Golgi resident protein GCP60 (CELE_Y41E3.7), Caenorhabditis elegans

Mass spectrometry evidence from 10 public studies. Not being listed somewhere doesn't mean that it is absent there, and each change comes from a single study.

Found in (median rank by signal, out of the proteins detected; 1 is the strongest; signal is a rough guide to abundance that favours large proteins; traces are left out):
young adult	no. 2300 of 4900 (1 study)
whole body	no. 2700 of 5100 (3 studies, 2400 to 2900)
whole organism	no. 2600 of 4800 (4 studies, 2200 to 3400)
whole animal	no. 3200 of 5500 (2 studies, 2300 to 4000)